== Interaction partners of Strep-tagged NUP98-DDX10 fusion protein in human cultured cells ==

NUP98-DDX10 is a leukemia-associated fusion between the FG-repeat N-terminus of NUP98 and the DEAD-box RNA helicase DDX10. Human cells stably expressing the Strep-tagged fusion were lysed and the bait was purified on Strep-Tactin. Parental cells without the fusion, processed the same way, served as the comparison.

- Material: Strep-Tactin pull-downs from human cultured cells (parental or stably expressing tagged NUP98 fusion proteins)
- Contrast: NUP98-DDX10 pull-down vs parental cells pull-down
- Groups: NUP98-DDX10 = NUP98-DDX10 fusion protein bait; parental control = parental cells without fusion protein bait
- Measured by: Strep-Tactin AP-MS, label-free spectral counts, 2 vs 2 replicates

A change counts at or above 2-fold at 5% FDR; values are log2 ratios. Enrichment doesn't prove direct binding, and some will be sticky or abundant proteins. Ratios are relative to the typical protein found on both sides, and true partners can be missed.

Of 247 proteins tested, 1 was enriched.

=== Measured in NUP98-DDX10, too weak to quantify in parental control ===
- mRNA export factor RAE1 (RAE1): 2/2 replicates

RAE1, an mRNA export factor that binds the GLEBS motif in the NUP98 N-terminus, is clearly specific to the fusion.